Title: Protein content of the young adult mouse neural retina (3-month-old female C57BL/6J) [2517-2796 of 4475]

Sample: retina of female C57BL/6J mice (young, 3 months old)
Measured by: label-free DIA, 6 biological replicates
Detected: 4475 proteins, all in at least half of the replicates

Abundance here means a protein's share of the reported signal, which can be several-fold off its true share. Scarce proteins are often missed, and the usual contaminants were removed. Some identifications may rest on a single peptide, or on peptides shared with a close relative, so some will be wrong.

2517. Vps25 – Vacuolar protein-sorting-associated protein 25 [Q9CQ80] | 27 ppm
2518. Micu1 – Calcium uptake protein 1, mitochondrial [Q8VCX5] | 27 ppm
2519. Epb41l5 – Band 4.1-like protein 5 [Q8BGS1] | 27 ppm
2520. Nt5dc2 – 5'-nucleotidase domain containing 2 [A0A2I3BR81] | 27 ppm
2521. Map2k6 – Dual specificity mitogen-activated protein kinase kinase 6 [P70236] | 27 ppm
2522. Tmem237 – Transmembrane protein 237 [A0A087WQC2] | 27 ppm
2523. Nfyc – Nuclear transcription factor Y subunit gamma [P70353] | 27 ppm
2524. Gng4 – Guanine nucleotide-binding protein G(I)/G(S)/G(O) subunit gamma-4 [P50153] | 27 ppm
2525. Ndufaf4 – NADH dehydrogenase [ubiquinone] 1 alpha subcomplex assembly factor 4 [Q9D1H6] | 27 ppm
2526. Samhd1 – Deoxynucleoside triphosphate triphosphohydrolase SAMHD1 [Q60710] | 27 ppm
2527. Osbpl9 – Oxysterol-binding protein-related protein 9 [A2A8Z1] | 27 ppm
2528. Iglon5 – IgLON family member 5 [Q8HW98] | 27 ppm
2529. Cacna2d1 – Voltage-dependent calcium channel subunit alpha-2/delta-1 [O08532] | 27 ppm
2530. Sumo3 – Small ubiquitin-related modifier 3 [Q9Z172] | 27 ppm
2531. Tbc1d10b – TBC1 domain family member 10B [Q8BHL3] | 27 ppm
2532. Cpsf1 – Cleavage and polyadenylation specificity factor subunit 1 [Q9EPU4] | 27 ppm
2533. Anxa3 – Annexin A3 [O35639] | 27 ppm
2534. Dag1 – Dystroglycan 1 [Q62165] | 27 ppm
2535. Smug1 – Single-strand selective monofunctional uracil DNA glycosylase [Q6P5C5] | 27 ppm
2536. Pdlim3 – PDZ and LIM domain protein 3 [O70209] | 27 ppm
2537. Gga1 – ADP-ribosylation factor-binding protein GGA1 [Q8R0H9] | 27 ppm
2538. Cmtm4 – CKLF-like MARVEL transmembrane domain-containing protein 4 [Q8CJ61] | 27 ppm
2539. Appl2 – DCC-interacting protein 13-beta [Q8K3G9] | 27 ppm
2540. Cdhr1 – Cadherin-related family member 1 [Q8VHP6] | 27 ppm
2541. Trim25 – E3 ubiquitin/ISG15 ligase TRIM25 [Q61510] | 27 ppm
2542. Kctd17 – Potassium channel tetramerisation domain containing 17 [A0A2R8VHM0] | 27 ppm
2543. Elp2 – Elongator complex protein 2 [Q91WG4] | 27 ppm
2544. Naga – Alpha-N-acetylgalactosaminidase [Q9QWR8] | 27 ppm
2545. Slc25a27 – Mitochondrial uncoupling protein 4 [Q9D6D0] | 27 ppm
2546. Tp53bp1 – TP53-binding protein 1 [P70399] | 27 ppm
2547. Smarcd1 – SWI/SNF-related matrix-associated actin-dependent regulator of chromatin subfamily D member 1 [Q61466] | 27 ppm
2548. Mesd – LRP chaperone MESD [Q9ERE7] | 27 ppm
2549. Ist1 – IST1 homolog [Q9CX00] | 27 ppm
2550. Nup35 – Nucleoporin NUP35 [Q8R4R6] | 26 ppm
2551. Map2k4 – Dual specificity mitogen-activated protein kinase kinase 4 [P47809] | 26 ppm
2552. Mbd2 – Methyl-CpG-binding domain protein 2 [Q9Z2E1] | 26 ppm
2553. Elfn1 – Protein ELFN1 [Q8C8T7] | 26 ppm
2554. Foxk1 – Forkhead box protein K1 [P42128] | 26 ppm
2555. Brd3 – Bromodomain-containing protein 3 [Q8K2F0] | 26 ppm
2556. Rbfox2/Rbfox1 – RNA binding protein fox-1 homolog 2 [Q8BP71] | 26 ppm
2557. Prrc2c – Protein PRRC2C [Q3TLH4] | 26 ppm
2558. Dcaf8 – DDB1- and CUL4-associated factor 8 [Q8N7N5] | 26 ppm
2559. Fam177a1 – Protein FAM177A1 [Q8BR63] | 26 ppm
2560. Stk39 – STE20/SPS1-related proline-alanine-rich protein kinase [Q9Z1W9] | 26 ppm
2561. Polr2e – DNA-directed RNA polymerases I, II, and III subunit RPABC1 [Q80UW8] | 26 ppm
2562. Nudcd2 – NudC domain-containing protein 2 [Q9CQ48] | 26 ppm
2563. Tcof1 – Treacle protein [O08784] | 26 ppm
2564. Timm22 – Mitochondrial import inner membrane translocase subunit Tim22 [Q9CQ85] | 26 ppm
2565. Plch2 – 1-phosphatidylinositol 4,5-bisphosphate phosphodiesterase eta-2 [A2AP18] | 26 ppm
2566. Afg2a – ATPase family gene 2 protein homolog A [Q3UMC0] | 26 ppm
2567. Pclo – Protein piccolo [Q9QYX7] | 26 ppm
2568. Dnmt1 – DNA (cytosine-5)-methyltransferase 1 [P13864] | 26 ppm
2569. Map7d1 – MAP7 domain-containing protein 1 [A2AJI0] | 26 ppm
2570. Babam2 – BRISC and BRCA1-A complex member 2 [Q8K3W0] | 26 ppm
2571. Slc6a13 – Sodium- and chloride-dependent GABA transporter 2 [P31649] | 26 ppm
2572. Cops7b – COP9 signalosome complex subunit 7b [Q8BV13] | 26 ppm
2573. Rybp – RING1 and YY1-binding protein [Q8CCI5] | 26 ppm
2574. Dkc1 – H/ACA ribonucleoprotein complex subunit DKC1 [Q9ESX5] | 26 ppm
2575. Pdcd10 – Programmed cell death protein 10 [Q8VE70] | 26 ppm
2576. Clasp1 – CLIP associating protein 1 [A0A087WNW8] | 26 ppm
2577. Plcb4 – 1-phosphatidylinositol 4,5-bisphosphate phosphodiesterase [Q91UZ1] | 26 ppm
2578. Prpf38b – Pre-mRNA-splicing factor 38B [Q80SY5] | 26 ppm
2579. Cbr3 – Carbonyl reductase [NADPH] 3 [Q8K354] | 26 ppm
2580. Abi2 – Abl interactor 2 [P62484] | 26 ppm
2581. Glb1l2 – Beta-galactosidase-1-like protein 2 [Q3UPY5] | 26 ppm
2582. Rtbdn – Retbindin [Q8QZY4] | 26 ppm
2583. Fnta – Protein farnesyltransferase/geranylgeranyltransferase type-1 subunit alpha [Q61239] | 26 ppm
2584. Sec61g – Protein transport protein Sec61 subunit gamma [P60060] | 26 ppm
2585. Ranbp2 – E3 SUMO-protein ligase RanBP2 [Q9ERU9] | 26 ppm
2586. Blvrb – Flavin reductase (NADPH) [Q923D2] | 26 ppm
2587. Slc6a17 – Sodium-dependent neutral amino acid transporter SLC6A17 [Q8BJI1] | 26 ppm
2588. Bag5 – BAG family molecular chaperone regulator 5 [Q8CI32] | 26 ppm
2589. Dhx36 – ATP-dependent DNA/RNA helicase DHX36 [Q8VHK9] | 26 ppm
2590. Pym1 – Partner of Y14 and mago [Q8CHP5] | 25 ppm
2591. Ptprd – Receptor-type tyrosine-protein phosphatase delta [Q64487] | 25 ppm
2592. Crlf3 – Cytokine receptor-like factor 3 [Q9Z2L7] | 25 ppm
2593. Hmgcs2 – Hydroxymethylglutaryl-CoA synthase, mitochondrial [P54869] | 25 ppm
2594. Csnk1g3 – Casein kinase I isoform gamma-3 [Q8C4X2] | 25 ppm
2595. Dnajc19 – Mitochondrial import inner membrane translocase subunit TIM14 [Q9CQV7] | 25 ppm
2596. Ca3 – Carbonic anhydrase 3 [P16015] | 25 ppm
2597. Gtf2f2 – General transcription factor IIF subunit 2 [Q8R0A0] | 25 ppm
2598. Tmem167a – Protein kish-A [Q9CR64] | 25 ppm
2599. Diras1 – GTP-binding protein Di-Ras1 [Q91Z61] | 25 ppm
2600. Amer2 – APC membrane recruitment protein 2 [Q8CCJ4] | 25 ppm
2601. Tmem19 – Transmembrane protein 19 [Q91W52] | 25 ppm
2602. Gpd2 – Glycerol-3-phosphate dehydrogenase, mitochondrial [Q64521] | 25 ppm
2603. Osbp – Oxysterol-binding protein 1 [Q3B7Z2] | 25 ppm
2604. Pltp – Phospholipid transfer protein [P55065] | 25 ppm
2605. Bax – Apoptosis regulator BAX [Q07813] | 25 ppm
2606. Bola1 – BolA-like protein 1 [Q9D8S9] | 25 ppm
2607. Ubac2 – Ubiquitin-associated domain-containing protein 2 [Q8R1K1] | 25 ppm
2608. Fga – Fibrinogen alpha chain [E9PV24] | 25 ppm
2609. Bles03 – UPF0696 protein C11orf68 homolog [Q8VD62] | 25 ppm
2610. Nup214 – Nuclear pore complex protein Nup214 [Q80U93] | 25 ppm
2611. Cad – Multifunctional protein CAD [B2RQC6] | 25 ppm
2612. Itgb1 – Integrin beta-1 [P09055] | 25 ppm
2613. Usp46 – Ubiquitin carboxyl-terminal hydrolase 46 [P62069] | 25 ppm
2614. Rab3ip – RAB3A interacting protein [A0A1W2P7K6] | 25 ppm
2615. Cherp – Calcium homeostasis endoplasmic reticulum protein [Q8CGZ0] | 25 ppm
2616. Necab2 – N-terminal EF-hand calcium-binding protein 2 [Q91ZP9] | 25 ppm
2617. Gabra1 – Gamma-aminobutyric acid receptor subunit alpha-1 [P62812] | 25 ppm
2618. Synm – Synemin [Q70IV5] | 25 ppm
2619. Rnf20 – E3 ubiquitin-protein ligase BRE1A [Q5DTM8] | 25 ppm
2620. Rars2 – Probable arginine--tRNA ligase, mitochondrial [Q3U186] | 25 ppm
2621. Maip1 – m-AAA protease-interacting protein 1, mitochondrial [Q8BHE8] | 25 ppm
2622. Champ1 – Chromosome alignment-maintaining phosphoprotein 1 [Q8K327] | 25 ppm
2623. Psmf1 – Proteasome inhibitor PI31 subunit [Q8BHL8] | 25 ppm
2624. Rps6ka3 – Ribosomal protein S6 kinase alpha-3 [P18654] | 25 ppm
2625. Anxa4 – Annexin A4 [P97429] | 25 ppm
2626. Mrgbp – MRG/MORF4L-binding protein [Q9DAT2] | 25 ppm
2627. Dbt – Lipoamide acyltransferase component of branched-chain alpha-keto acid dehydrogenase complex, mitochondrial [P53395] | 25 ppm
2628. Eif4g3 – Eukaryotic translation initiation factor 4 gamma, 3 [A0AAA9WW03] | 25 ppm
2629. Son – Protein SON [Q9QX47] | 25 ppm
2630. Ccdc124 – Coiled-coil domain-containing protein 124 [Q9D8X2] | 25 ppm
2631. Prkg1 – cGMP-dependent protein kinase 1 [P0C605] | 25 ppm
2632. Emc4 – ER membrane protein complex subunit 4 [Q9CZX9] | 25 ppm
2633. Mapk8ip3 – C-Jun-amino-terminal kinase-interacting protein 3 [Q9ESN9] | 25 ppm
2634. Fam151b – Protein FAM151B [D3YUE4] | 25 ppm
2635. Csnk1a1 – Casein kinase I isoform alpha [Q8BK63] | 25 ppm
2636. Kcnab2 – Voltage-gated potassium channel subunit beta-2 [P62482] | 25 ppm
2637. Kbtbd11 – Kelch repeat and BTB domain-containing protein 11 [Q8BNW9] | 25 ppm
2638. Lgmn – Legumain [O89017] | 25 ppm
2639. Mtatp6 – ATP synthase F(0) complex subunit a [P00848] | 25 ppm
2640. Gabbr1 – Gamma-aminobutyric acid type B receptor subunit 1 [Q9WV18] | 25 ppm
2641. Plec – Plectin [Q9QXS1] | 25 ppm
2642. Ahsg – Alpha-2-HS-glycoprotein [P29699] | 25 ppm
2643. Nrbp1 – Nuclear receptor binding protein 1 [D3YUV1] | 25 ppm
2644. Arl6ip1 – ADP-ribosylation factor-like protein 6-interacting protein 1 [Q9JKW0] | 25 ppm
2645. Aldh18a1 – Delta-1-pyrroline-5-carboxylate synthase [Q9Z110] | 25 ppm
2646. Nit1 – Deaminated glutathione amidase [Q8VDK1] | 24 ppm
2647. Bzw1 – eIF5-mimic protein 2 [Q9CQC6] | 24 ppm
2648. Scarb2 – Lysosome membrane protein 2 [O35114] | 24 ppm
2649. Gale – UDP-glucose 4-epimerase [Q8R059] | 24 ppm
2650. Fsd1l – FSD1-like protein [Q8BYN5] | 24 ppm
2651. Serpina3n – Serine (or cysteine) peptidase inhibitor, clade A, member 3N [G3X8T9] | 24 ppm
2652. Faf1 – FAS-associated factor 1 [P54731] | 24 ppm
2653. Zranb2 – Zinc finger Ran-binding domain-containing protein 2 [Q9R020] | 24 ppm
2654. Sltm – SAFB-like transcription modulator [Q8CH25] | 24 ppm
2655. Srp19 – Signal recognition particle 19 kDa protein [G5E8T3] | 24 ppm
2656. Vamp4 – Vesicle-associated membrane protein 4 [O70480] | 24 ppm
2657. Nisch – Nischarin [Q80TM9] | 24 ppm
2658. Gpd1 – Glycerol-3-phosphate dehydrogenase [NAD(+)], cytoplasmic [P13707] | 24 ppm
2659. Idi1 – Isopentenyl-diphosphate Delta-isomerase 1 [P58044] | 24 ppm
2660. Nudt9 – ADP-ribose pyrophosphatase, mitochondrial [Q8BVU5] | 24 ppm
2661. Tln1 – Talin-1 [P26039] | 24 ppm
2662. Amacr – Alpha-methylacyl-CoA racemase [O09174] | 24 ppm
2663. Rtf1 – RNA polymerase-associated protein RTF1 homolog [A2AQ19] | 24 ppm
2664. Sigmar1 – Sigma non-opioid intracellular receptor 1 [O55242] | 24 ppm
2665. Fkbp5 – Peptidyl-prolyl cis-trans isomerase FKBP5 [Q64378] | 24 ppm
2666. Ppp1r12a – Protein phosphatase 1 regulatory subunit 12A [Q9DBR7] | 24 ppm
2667. Paf1 – RNA polymerase II-associated factor 1 homolog [Q8K2T8] | 24 ppm
2668. Srek1 – Splicing regulatory glutamine/lysine-rich protein 1 [Q8BZX4] | 24 ppm
2669. Ash2l – Set1/Ash2 histone methyltransferase complex subunit ASH2 [Q91X20] | 24 ppm
2670. Rab8b – Ras-related protein Rab-8B [P61028] | 24 ppm
2671. Ctsl – Procathepsin L [P06797] | 24 ppm
2672. Cadm4 – Cell adhesion molecule 4 [Q8R464] | 24 ppm
2673. Arfip1 – Arfaptin-1 [G5E8V9] | 24 ppm
2674. Nrdc – Nardilysin [Q8BHG1] | 24 ppm
2675. Fam32a – Protein FAM32A [Q9CR80] | 24 ppm
2676. Scgb1b2 – ABPA2 [O35176] | 24 ppm
2677. Dctn5 – Dynactin subunit 5 [Q9QZB9] | 24 ppm
2678. Exosc7 – Exosome complex exonuclease RRP42 [Q9D0M0] | 24 ppm
2679. Bcs1l – Mitochondrial chaperone BCS1 [Q9CZP5] | 24 ppm
2680. Ube4b – Ubiquitin conjugation factor E4 B [Q9ES00] | 24 ppm
2681. Tapt1 – Transmembrane anterior posterior transformation protein 1 [Q4VBD2] | 24 ppm
2682. Mri1 – Methylthioribose-1-phosphate isomerase [Q9CQT1] | 24 ppm
2683. Slc25a10 – Mitochondrial dicarboxylate carrier [Q9QZD8] | 24 ppm
2684. Iws1 – Protein IWS1 homolog [Q8C1D8] | 24 ppm
2685. Stx16 – Syntaxin-16 [Q8BVI5] | 24 ppm
2686. Trappc8 – Trafficking protein particle complex 8 [A0A286YCX6] | 24 ppm
2687. Ctnnd1 – Catenin delta-1 [P30999] | 24 ppm
2688. Ankmy2 – Ankyrin repeat and MYND domain-containing protein 2 [Q3TPE9] | 24 ppm
2689. Rps6ka5 – Ribosomal protein S6 kinase alpha-5 [Q8C050] | 24 ppm
2690. Eif2ak2 – Interferon-induced, double-stranded RNA-activated protein kinase [Q03963] | 24 ppm
2691. Elovl4 – Very long chain fatty acid elongase 4 [Q9EQC4] | 24 ppm
2692. Cul2 – Cullin-2 [Q9D4H8] | 24 ppm
2693. Klhl18 – Kelch-like protein 18 [E9Q4F2] | 24 ppm
2694. Nagk – N-acetyl-D-glucosamine kinase [Q9QZ08] | 24 ppm
2695. Dmd – Dystrophin [P11531] | 24 ppm
2696. Dcaf11 – DDB1- and CUL4-associated factor 11 [Q91VU6] | 24 ppm
2697. Ap1s1 – AP-1 complex subunit sigma-1A [P61967] | 24 ppm
2698. Tapbp – Tapasin [Q9R233] | 24 ppm
2699. Rpap3 – RNA polymerase II-associated protein 3 [Q9D706] | 23 ppm
2700. Akap10 – A-kinase anchor protein 10, mitochondrial [O88845] | 23 ppm
2701. Uap1 – UDP-N-acetylhexosamine pyrophosphorylase [Q91YN5] | 23 ppm
2702. Smap2 – Stromal membrane-associated protein 2 [Q7TN29] | 23 ppm
2703. Hpf1 – Histone PARylation factor 1 [Q8CFE2] | 23 ppm
2704. Zc3h18 – Zinc finger CCCH domain-containing protein 18 [Q0P678] | 23 ppm
2705. Pcbp4 – Poly(rC)-binding protein 4 [P57724] | 23 ppm
2706. Espn – Espin [Q9ET47] | 23 ppm
2707. Pcbd1 – Pterin-4-alpha-carbinolamine dehydratase [P61458] | 23 ppm
2708. Smpd2 – Sphingomyelin phosphodiesterase 2 [O70572] | 23 ppm
2709. Phf2 – Lysine-specific demethylase PHF2 [Q9WTU0] | 23 ppm
2710. Mtor – Serine/threonine-protein kinase mTOR [Q9JLN9] | 23 ppm
2711. Magi1 – Membrane-associated guanylate kinase, WW and PDZ domain-containing protein 1 [Q6RHR9] | 23 ppm
2712. Vrk3 – Serine/threonine-protein kinase VRK3 [Q8K3G5] | 23 ppm
2713. Rock2 – Rho-associated protein kinase 2 [F8VPK5] | 23 ppm
2714. Them6 – Protein THEM6 [Q80ZW2] | 23 ppm
2715. Ormdl2 – ORM1-like protein 2 [Q9CQZ0] | 23 ppm
2716. Nt5dc3 – 5'-nucleotidase domain-containing protein 3 [Q3UHB1] | 23 ppm
2717. Pogz – Pogo transposable element with ZNF domain [Q8BZH4] | 23 ppm
2718. Mmut – Methylmalonyl-CoA mutase, mitochondrial [P16332] | 23 ppm
2719. Llgl2 – LLGL scribble cell polarity complex component 2 [Q3TJ91] | 23 ppm
2720. Eif2b4 – Translation initiation factor eIF2B subunit delta [Q61749] | 23 ppm
2721. Emc3 – ER membrane protein complex subunit 3 [Q99KI3] | 23 ppm
2722. Exosc10 – Exosome complex component 10 [P56960] | 23 ppm
2723. Vps37b – Vacuolar protein sorting-associated protein 37B [Q8R0J7] | 23 ppm
2724. Thoc2 – THO complex subunit 2 [B1AZI6] | 23 ppm
2725. Pigs – GPI-anchor transamidase component PIGS [Q6PD26] | 23 ppm
2726. Sco1 – Protein SCO1 homolog, mitochondrial [Q5SUC9] | 23 ppm
2727. Osmr – Oncostatin-M-specific receptor subunit beta [O70458] | 23 ppm
2728. Srpk2 – SRSF protein kinase 2 [O54781] | 23 ppm
2729. Fam241b – Protein FAM241B [Q9D882] | 23 ppm
2730. Abca8a – ABC-type organic anion transporter ABCA8A [Q8K442] | 23 ppm
2731. Spon1 – Spondin-1 [Q8VCC9] | 23 ppm
2732. Trappc12 – Trafficking protein particle complex subunit 12 [Q8K2L8] | 23 ppm
2733. Git1 – ARF GTPase-activating protein GIT1 [Q68FF6] | 23 ppm
2734. Mmgt1 – ER membrane protein complex subunit 5 [Q8K273] | 23 ppm
2735. Rusf1 – RUS family member 1 [A0A0R4J0B5] | 23 ppm
2736. Kdm1a – Lysine-specific histone demethylase 1A [Q6ZQ88] | 23 ppm
2737. Slc12a6 – Solute carrier family 12 member 6 [Q924N4] | 23 ppm
2738. Q8VE95 – UPF0598 protein C8orf82 homolog | 23 ppm
2739. Timm29 – Mitochondrial import inner membrane translocase subunit Tim29 [Q8BGX2] | 23 ppm
2740. Tmcc2 – Transmembrane and coiled-coil domains protein 2 [Q80W04] | 23 ppm
2741. Plaa – Phospholipase A-2-activating protein [P27612] | 23 ppm
2742. Hmgcs1 – Hydroxymethylglutaryl-CoA synthase, cytoplasmic [Q8JZK9] | 23 ppm
2743. Zmpste24 – CAAX prenyl protease 1 homolog [Q80W54] | 23 ppm
2744. Acox1 – Peroxisomal acyl-coenzyme A oxidase 1 [Q9R0H0] | 23 ppm
2745. Man2c1 – Alpha-mannosidase 2C1 [Q91W89] | 23 ppm
2746. Akt1 – RAC-alpha serine/threonine-protein kinase [P31750] | 23 ppm
2747. Poglut1 – Protein O-glucosyltransferase 1 [Q8BYB9] | 23 ppm
2748. Gns – N-acetylglucosamine-6-sulfatase [Q8BFR4] | 23 ppm
2749. Ramac – RNA guanine-N7 methyltransferase activating subunit [Q9CQY2] | 23 ppm
2750. Bcam – Basal cell adhesion molecule [Q9R069] | 23 ppm
2751. Sh3gl1 – Endophilin-A2 [Q62419] | 23 ppm
2752. Slc18a3 – Solute carrier family 18 (Vesicular monoamine), member 3 [Q3TYJ1] | 22 ppm
2753. Vps51 – Vacuolar protein sorting-associated protein 51 homolog [Q3UVL4] | 22 ppm
2754. Gba2 – Non-lysosomal glucosylceramidase [Q69ZF3] | 22 ppm
2755. Zyx – Zyxin [Q62523] | 22 ppm
2756. Ctcf – Transcriptional repressor CTCF [Q61164] | 22 ppm
2757. Ddrgk1 – DDRGK domain-containing protein 1 [Q80WW9] | 22 ppm
2758. Ppig – Peptidyl-prolyl cis-trans isomerase G [A2AR02] | 22 ppm
2759. Sec24b – SEC24 homolog B, COPII coat complex component [Q80ZX0] | 22 ppm
2760. Ptdss2 – Phosphatidylserine synthase 2 [Q9Z1X2] | 22 ppm
2761. Syap1 – Synapse-associated protein 1 [Q9D5V6] | 22 ppm
2762. Nup205 – Nucleoporin 205 [A0A0J9YUD5] | 22 ppm
2763. Eif3m – Eukaryotic translation initiation factor 3 subunit M [Q99JX4] | 22 ppm
2764. Vax2 – Ventral anterior homeobox 2 [Q9WTP9] | 22 ppm
2765. Tmsb4x – Thymosin beta-4 [P20065] | 22 ppm
2766. Eny2 – Transcription and mRNA export factor ENY2 [Q9JIX0] | 22 ppm
2767. Uba6 – Ubiquitin-like modifier-activating enzyme 6 [Q8C7R4] | 22 ppm
2768. Mcrip1 – Mapk-regulated corepressor-interacting protein 1 [Q3UGS4] | 22 ppm
2769. Meis1 – Homeobox protein Meis1 [Q60954] | 22 ppm
2770. Pon2 – Serum paraoxonase/arylesterase 2 [Q62086] | 22 ppm
2771. Cmpk2 – UMP-CMP kinase 2, mitochondrial [Q3U5Q7] | 22 ppm
2772. Nup133 – Nuclear pore complex protein Nup133 [Q8R0G9] | 22 ppm
2773. Arhgap44 – Rho GTPase-activating protein 44 [Q5SSM3] | 22 ppm
2774. Lman2l – VIP36-like protein [P59481] | 22 ppm
2775. Hnmt – Histamine N-methyltransferase [Q91VF2] | 22 ppm
2776. Mcee – Methylmalonyl-CoA epimerase, mitochondrial [Q9D1I5] | 22 ppm
2777. Cpsf3 – Cleavage and polyadenylation specificity factor subunit 3 [Q9QXK7] | 22 ppm
2778. Epn2 – Epsin-2 [Q8CHU3] | 22 ppm
2779. Sel1l – Protein sel-1 homolog 1 [Q9Z2G6] | 22 ppm
2780. Tmco1 – Calcium load-activated calcium channel [Q921L3] | 22 ppm
2781. Nsun2 – RNA cytosine C(5)-methyltransferase NSUN2 [Q1HFZ0] | 22 ppm
2782. Ighm – Immunoglobulin heavy constant mu [A0A075B5P6] | 22 ppm
2783. Acot9 – Acyl-coenzyme A thioesterase 9, mitochondrial [Q9R0X4] | 22 ppm
2784. Pter – N-acetyltaurine hydrolase [Q60866] | 22 ppm
2785. Timm10 – Mitochondrial import inner membrane translocase subunit Tim10 [P62073] | 22 ppm
2786. Rap2a – Ras-related protein Rap-2a [Q80ZJ1] | 22 ppm
2787. Prkra – Interferon-inducible double-stranded RNA-dependent protein kinase activator A [Q9WTX2] | 22 ppm
2788. Lrrc40 – Leucine-rich repeat-containing protein 40 [Q9CRC8] | 22 ppm
2789. Gatad2b – Transcriptional repressor p66-beta [Q8VHR5] | 22 ppm
2790. Kctd12 – BTB/POZ domain-containing protein KCTD12 [Q6WVG3] | 22 ppm
2791. Nup160 – Nuclear pore complex protein Nup160 [Q9Z0W3] | 22 ppm
2792. Gbp5 – Guanylate-binding protein 5 [Q8CFB4] | 22 ppm
2793. Ier3ip1 – Immediate early response 3-interacting protein 1 [Q9CR20] | 22 ppm
2794. Ppp1r9b – Neurabin-2 [Q6R891] | 22 ppm
2795. Fyco1 – FYVE and coiled-coil domain-containing protein 1 [Q8VDC1] | 22 ppm
2796. Dpf3 – Zinc finger protein DPF3 [P58269] | 22 ppm